Title: Protein abundance in cysteine-starved wild-type human HEK293T cells (rows 1–255 of 5118)

Wild-type HEK293T embryonic kidney cells were cultured for 24 h in medium lacking cysteine before whole-cell proteome analysis. Under these conditions the ubiquitin ligase substrate receptor LRRC58 is stabilized and drives degradation of cysteine dioxygenase (CDO1). These cells are the parental reference for an LRRC58 knockout line.

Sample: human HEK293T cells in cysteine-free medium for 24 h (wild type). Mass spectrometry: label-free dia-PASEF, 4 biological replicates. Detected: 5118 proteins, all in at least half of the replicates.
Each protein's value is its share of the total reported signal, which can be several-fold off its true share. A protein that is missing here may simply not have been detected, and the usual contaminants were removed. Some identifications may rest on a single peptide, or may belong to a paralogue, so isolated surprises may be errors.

1. H1-2 Histone H1.2	2.5%
2. NPM1 Nucleophosmin	1.8%
3. H2BC12/H2BC12L/H2BC5/… Histone H2B type 1-K	1.7%
4. RPS27A Ubiquitin-ribosomal protein eS31 fusion protein	1.2%
5. H2AX Histone H2AX	1.2%
6. PTMA Prothymosin alpha	1.1%
7. HSPE1 10 kDa heat shock protein, mitochondrial	1.1%
8. PPIA Peptidyl-prolyl cis-trans isomerase A	0.91%
9. C1QBP Complement component 1 Q subcomponent-binding protein, mitochondrial	0.91%
10. HNRNPA2B1 Heterogeneous nuclear ribonucleoproteins A2/B1	0.85%
11. VIM Vimentin	0.81%
12. H4C1 Histone H4	0.74%
13. MIF Macrophage migration inhibitory factor	0.68%
14. TXN Thioredoxin	0.65%
15. ACTG1 Actin, cytoplasmic 2	0.6%
16. YWHAE 14-3-3 protein epsilon	0.6%
17. H2AC20/H2AC18 Histone H2A type 2-C	0.59%
18. BANF1 Barrier-to-autointegration factor	0.57%
19. HNRNPDL Heterogeneous nuclear ribonucleoprotein D-like	0.55%
20. H1-4 Histone H1.4	0.54%
21. RPLP2 Large ribosomal subunit protein P2	0.53%
22. HNRNPA3 Heterogeneous nuclear ribonucleoprotein A3	0.52%
23. CALM1/CALM2/CALM3 Calmodulin-1	0.51%
24. HNRNPD Heterogeneous nuclear ribonucleoprotein D0	0.5%
25. RPLP1 Large ribosomal subunit protein P1	0.47%
26. ERH Enhancer of rudimentary homolog	0.47%
27. HSPA5 Endoplasmic reticulum chaperone BiP	0.45%
28. TPI1 Triosephosphate isomerase	0.44%
29. H3-7 Histone H3-7	0.44%
30. SUMO3 Small ubiquitin-related modifier 3	0.44%
31. TRAP1 Heat shock protein 75 kDa, mitochondrial	0.43%
32. HSP90AA1 Heat shock protein HSP 90-alpha	0.43%
33. EEF1B2 Elongation factor 1-beta	0.42%
34. EIF5A Eukaryotic translation initiation factor 5A-1	0.41%
35. CFL1 Cofilin-1	0.41%
36. H2BC26 Histone H2B type 3-B	0.39%
37. PRDX1 Peroxiredoxin-1	0.39%
38. HSPA8 Heat shock cognate 71 kDa protein	0.38%
39. SOD1 Superoxide dismutase [Cu-Zn]	0.37%
40. HSPD1 60 kDa heat shock protein, mitochondrial	0.37%
41. HSP90B1 Endoplasmin	0.36%
42. TAF15 TATA-binding protein-associated factor 2N	0.35%
43. HNRNPA1 Heterogeneous nuclear ribonucleoprotein A1	0.35%
44. NCL Nucleolin	0.34%
45. PFN1 Profilin-1	0.34%
46. RPS28 Small ribosomal subunit protein eS28	0.34%
47. SRSF1 Serine/arginine-rich splicing factor 1	0.33%
48. HNRNPAB Heterogeneous nuclear ribonucleoprotein A/B	0.32%
49. EEF1D Elongation factor 1-delta	0.32%
50. SET Protein SET	0.32%
51. RPS21 Small ribosomal subunit protein eS21	0.32%
52. SRSF7 Serine/arginine-rich splicing factor 7	0.31%
53. HSP90AB1 Heat shock protein HSP 90-beta	0.3%
54. SRSF3 Serine/arginine-rich splicing factor 3	0.3%
55. CALR Calreticulin	0.3%
56. TUBB6 Tubulin beta-6 chain	0.28%
57. RBBP7 Histone-binding protein RBBP7	0.28%
58. SRSF4 Serine/arginine-rich splicing factor 4	0.28%
59. TMSB10 Thymosin beta-10	0.28%
60. COX5A Cytochrome c oxidase subunit 5A, mitochondrial	0.27%
61. ATP5IF1 ATPase inhibitor, mitochondrial	0.26%
62. TUBA1C Tubulin alpha-1C chain	0.26%
63. HMGB3 High mobility group protein B3	0.26%
64. EEF1A2 Elongation factor 1-alpha 2	0.25%
65. SKA3 Spindle and kinetochore-associated protein 3	0.25%
66. YBX1 Y-box-binding protein 1	0.25%
67. P4HB Protein disulfide-isomerase	0.25%
68. RPS12 Small ribosomal subunit protein eS12	0.24%
69. LDHA L-lactate dehydrogenase A chain	0.24%
70. PRKCSH Glucosidase 2 subunit beta	0.23%
71. NACA Nascent polypeptide-associated complex subunit alpha, muscle-specific form	0.23%
72. SRSF2 Serine/arginine-rich splicing factor 2	0.22%
73. CKB Creatine kinase B-type	0.22%
74. H3C1/H3-3A/H3-4/… Histone H3.1	0.22%
75. COX5B Cytochrome c oxidase subunit 5B, mitochondrial	0.22%
76. PTGES3 Prostaglandin E synthase 3	0.21%
77. HMGN1 Non-histone chromosomal protein HMG-14	0.21%
78. ENO1 Alpha-enolase	0.21%
79. GAPDH Glyceraldehyde-3-phosphate dehydrogenase	0.21%
80. LDHB L-lactate dehydrogenase B chain	0.21%
81. HNRNPC Heterogeneous nuclear ribonucleoproteins C1/C2	0.21%
82. TUBB Tubulin beta chain	0.21%
83. HMGB1 High mobility group protein B1	0.2%
84. CBX1 Chromobox protein homolog 1	0.2%
85. NME1 Nucleoside diphosphate kinase A	0.2%
86. PSAP Prosaposin	0.2%
87. SERBP1 SERPINE1 mRNA-binding protein 1	0.2%
88. PDIA3 Protein disulfide-isomerase A3	0.2%
89. YWHAZ 14-3-3 protein zeta/delta	0.2%
90. HSPA9 Stress-70 protein, mitochondrial	0.2%
91. CBX3 Chromobox protein homolog 3	0.19%
92. HNRNPK Heterogeneous nuclear ribonucleoprotein K	0.19%
93. MYL6B Myosin light chain 6B	0.19%
94. ALYREF THO complex subunit 4	0.19%
95. NAP1L1 Nucleosome assembly protein 1-like 1	0.19%
96. YWHAG 14-3-3 protein gamma	0.19%
97. RPL29 Large ribosomal subunit protein eL29	0.19%
98. FUS RNA-binding protein FUS	0.19%
99. HMGA1 High mobility group protein HMG-I/HMG-Y	0.19%
100. ANP32A Acidic leucine-rich nuclear phosphoprotein 32 family member A	0.19%
101. STIP1 Stress-induced-phosphoprotein 1	0.19%
102. HSP90AB4P Putative heat shock protein HSP 90-beta 4	0.19%
103. LMNB1 Lamin-B1	0.19%
104. RANBP1 Ran-specific GTPase-activating protein	0.18%
105. HSP90AB2P Putative heat shock protein HSP 90-beta 2	0.18%
106. TUBA4A Tubulin alpha-4A chain	0.18%
107. MYL6 Myosin light polypeptide 6	0.18%
108. TIMM13 Mitochondrial import inner membrane translocase subunit Tim13	0.18%
109. RPL31 Large ribosomal subunit protein eL31	0.17%
110. RBM3 RNA-binding protein 3	0.17%
111. UCHL1 Ubiquitin carboxyl-terminal hydrolase isozyme L1	0.17%
112. H2AZ1/H2AZ2 Histone H2A.Z	0.17%
113. FAU Ubiquitin-like FUBI-ribosomal protein eS30 fusion protein	0.16%
114. KHSRP Far upstream element-binding protein 2	0.16%
115. ATP5F1D ATP synthase F(1) complex subunit delta, mitochondrial	0.16%
116. TPM1 Tropomyosin alpha-1 chain	0.16%
117. MRPL12 Large ribosomal subunit protein bL12m	0.16%
118. SAFB Scaffold attachment factor B1	0.16%
119. EEF1A1 Elongation factor 1-alpha 1	0.16%
120. TPM4 Tropomyosin alpha-4 chain	0.16%
121. NASP Nuclear autoantigenic sperm protein	0.16%
122. NUCKS1 Nuclear ubiquitous casein and cyclin-dependent kinase substrate 1	0.15%
123. HNRNPF Heterogeneous nuclear ribonucleoprotein F	0.15%
124. HNRNPH1 Heterogeneous nuclear ribonucleoprotein H	0.15%
125. HSPA1A/HSPA1B Heat shock 70 kDa protein 1A	0.15%
126. EWSR1 RNA-binding protein EWS	0.15%
127. SRSF9 Serine/arginine-rich splicing factor 9	0.15%
128. DSTN Destrin	0.15%
129. HINT1 Adenosine 5'-monophosphoramidase HINT1	0.15%
130. ST13 Hsc70-interacting protein	0.15%
131. RBM8A RNA-binding protein 8A	0.15%
132. SUMO2 Small ubiquitin-related modifier 2	0.15%
133. PRDX3 Thioredoxin-dependent peroxide reductase, mitochondrial	0.14%
134. SNU13 NHP2-like protein 1	0.14%
135. RCN1 Reticulocalbin-1	0.14%
136. PRDX2 Peroxiredoxin-2	0.14%
137. H1-3 Histone H1.3	0.14%
138. UQCRH Cytochrome b-c1 complex subunit 6, mitochondrial	0.14%
139. EEF2 Elongation factor 2	0.14%
140. TBCA Tubulin-specific chaperone A	0.14%
141. HMGB2 High mobility group protein B2	0.14%
142. WASHC3 WASH complex subunit 3	0.14%
143. NDUFAB1 Acyl carrier protein, mitochondrial	0.13%
144. PARK7 Parkinson disease protein 7	0.13%
145. RPL23A Large ribosomal subunit protein uL23	0.13%
146. EIF1B Eukaryotic translation initiation factor 1b	0.13%
147. STMN1 Stathmin	0.13%
148. GLO1 Lactoylglutathione lyase	0.13%
149. TAGLN2 Transgelin-2	0.12%
150. HNRNPH3 Heterogeneous nuclear ribonucleoprotein H3	0.12%
151. SNRPGP15/SNRPG Putative small nuclear ribonucleoprotein G-like protein 15	0.12%
152. CALU Calumenin	0.12%
153. RBBP4 Histone-binding protein RBBP4	0.12%
154. PGRMC1 Membrane-associated progesterone receptor component 1	0.12%
155. FKBP1A Peptidyl-prolyl cis-trans isomerase FKBP1A	0.12%
156. TPT1 Translationally-controlled tumor protein	0.12%
157. CIRBP Cold-inducible RNA-binding protein	0.12%
158. TPM3 Tropomyosin alpha-3 chain	0.12%
159. EIF6 Eukaryotic translation initiation factor 6	0.12%
160. HNRNPM Heterogeneous nuclear ribonucleoprotein M	0.12%
161. COX6B1 Cytochrome c oxidase subunit 6B1	0.11%
162. EIF4H Eukaryotic translation initiation factor 4H	0.11%
163. LSM3 U6 snRNA-associated Sm-like protein LSm3	0.11%
164. CNPY2 Protein canopy homolog 2	0.11%
165. YWHAQ 14-3-3 protein theta	0.11%
166. HNRNPA0 Heterogeneous nuclear ribonucleoprotein A0	0.11%
167. ALDOA Fructose-bisphosphate aldolase A	0.11%
168. FUBP1 Far upstream element-binding protein 1	0.11%
169. RPS19 Small ribosomal subunit protein eS19	0.11%
170. PPA2 Inorganic pyrophosphatase 2, mitochondrial	0.11%
171. LAMP2 Lysosome-associated membrane glycoprotein 2	0.11%
172. RPL17 Large ribosomal subunit protein uL22	0.11%
173. SF3B2 Splicing factor 3B subunit 2	0.11%
174. RAN GTP-binding nuclear protein Ran	0.11%
175. RPSA Small ribosomal subunit protein uS2	0.11%
176. AK2 Adenylate kinase 2, mitochondrial	0.11%
177. PDCD5 Programmed cell death protein 5	0.11%
178. TRA2B Transformer-2 protein homolog beta	0.11%
179. PCNA Proliferating cell nuclear antigen	0.1%
180. RAD23B UV excision repair protein RAD23 homolog B	0.1%
181. ATP5PF ATP synthase peripheral stalk subunit F6, mitochondrial	0.1%
182. COX17 Cytochrome c oxidase copper chaperone	0.1%
183. YWHAB 14-3-3 protein beta/alpha	0.1%
184. TRA2A Transformer-2 protein homolog alpha	0.1%
185. SRP9 Signal recognition particle 9 kDa protein	0.1%
186. TXNDC5 Thioredoxin domain-containing protein 5	0.1%
187. MDH2 Malate dehydrogenase, mitochondrial	0.098%
188. DBI Acyl-CoA-binding protein	0.098%
189. MARCKSL1 MARCKS-related protein	0.098%
190. RPL7 Large ribosomal subunit protein uL30	0.098%
191. ERP29 Endoplasmic reticulum resident protein 29	0.097%
192. PEBP1 Phosphatidylethanolamine-binding protein 1	0.097%
193. EEF1G Elongation factor 1-gamma	0.097%
194. PPA1 Inorganic pyrophosphatase	0.095%
195. NHP2 H/ACA ribonucleoprotein complex subunit 2	0.095%
196. CBX5 Chromobox protein homolog 5	0.094%
197. RPL39/RPL39P5 Large ribosomal subunit protein eL39	0.094%
198. ATP5PD ATP synthase peripheral stalk subunit d, mitochondrial	0.093%
199. MANF Mesencephalic astrocyte-derived neurotrophic factor	0.092%
200. MYL12B/MYL12A Myosin regulatory light chain 12B	0.092%
201. HSPA4L Heat shock 70 kDa protein 4L	0.09%
202. TUBB4B Tubulin beta-4B chain	0.089%
203. TUBB4A Tubulin beta-4A chain	0.089%
204. TXNDC12 Thioredoxin domain-containing protein 12	0.088%
205. PRDX5 Peroxiredoxin-5, mitochondrial	0.087%
206. SNRPC U1 small nuclear ribonucleoprotein C	0.087%
207. HNRNPU Heterogeneous nuclear ribonucleoprotein U	0.087%
208. RPL36A Large ribosomal subunit protein eL42	0.086%
209. ACIN1 Apoptotic chromatin condensation inducer in the nucleus	0.086%
210. S100A11 Protein S100-A11	0.086%
211. SKP1 S-phase kinase-associated protein 1	0.086%
212. SRSF6 Serine/arginine-rich splicing factor 6	0.086%
213. RRP15 RRP15-like protein	0.085%
214. CSTB Cystatin-B	0.085%
215. RBMX RNA-binding motif protein, X chromosome	0.085%
216. SNRPF Small nuclear ribonucleoprotein F	0.085%
217. GRPEL1 GrpE protein homolog 1, mitochondrial	0.084%
218. PKM Pyruvate kinase PKM	0.084%
219. MTPN Myotrophin	0.084%
220. PRDX4 Peroxiredoxin-4	0.084%
221. FKBP3 Peptidyl-prolyl cis-trans isomerase FKBP3	0.083%
222. LSM5 U6 snRNA-associated Sm-like protein LSm5	0.083%
223. FABP5 Fatty acid-binding protein 5	0.083%
224. CYCS Cytochrome c	0.083%
225. LSM7 U6 snRNA-associated Sm-like protein LSm7	0.083%
226. GCSH Glycine cleavage system H protein, mitochondrial	0.082%
227. RCN2 Reticulocalbin-2	0.082%
228. STX7 Syntaxin-7	0.082%
229. DPY30 Protein dpy-30 homolog	0.082%
230. PSMA5 Proteasome subunit alpha type-5	0.082%
231. DUT Deoxyuridine 5'-triphosphate nucleotidohydrolase, mitochondrial	0.08%
232. PRMT1 Protein arginine N-methyltransferase 1	0.08%
233. EIF1 Eukaryotic translation initiation factor 1	0.08%
234. RPLP0 Large ribosomal subunit protein uL10	0.079%
235. ACTB Actin, cytoplasmic 1	0.079%
236. CLTA Clathrin light chain A	0.079%
237. TIMM8B Mitochondrial import inner membrane translocase subunit Tim8 B	0.079%
238. SF3B5 Splicing factor 3B subunit 5	0.079%
239. PPIB Peptidyl-prolyl cis-trans isomerase B	0.079%
240. LSM8 U6 snRNA-associated Sm-like protein LSm8	0.079%
241. NPM3 Nucleoplasmin-3	0.078%
242. PDLIM1 PDZ and LIM domain protein 1	0.078%
243. DCTPP1 dCTP pyrophosphatase 1	0.078%
244. DDT D-dopachrome decarboxylase	0.078%
245. SSBP1 Single-stranded DNA-binding protein, mitochondrial	0.078%
246. PFDN2 Prefoldin subunit 2	0.077%
247. EIF3E Eukaryotic translation initiation factor 3 subunit E	0.076%
248. EIF4A1 Eukaryotic initiation factor 4A-I	0.076%
249. PDIA6 Protein disulfide-isomerase A6	0.075%
250. UBE2L3 Ubiquitin-conjugating enzyme E2 L3	0.075%
251. RPS25 Small ribosomal subunit protein eS25	0.074%
252. BTF3 Transcription factor BTF3	0.074%
253. ANP32E Acidic leucine-rich nuclear phosphoprotein 32 family member E	0.074%
254. CNBP CCHC-type zinc finger nucleic acid binding protein	0.074%
255. RPL24 Large ribosomal subunit protein eL24	0.073%

Values are each protein's share of the total measured signal, not absolute amounts. The top of the list is dominated by histones, nucleophosmin, prothymosin alpha, chaperones such as HSPE1, HSP90 and BiP, hnRNPs and translation factors, as expected for a proliferating cell line.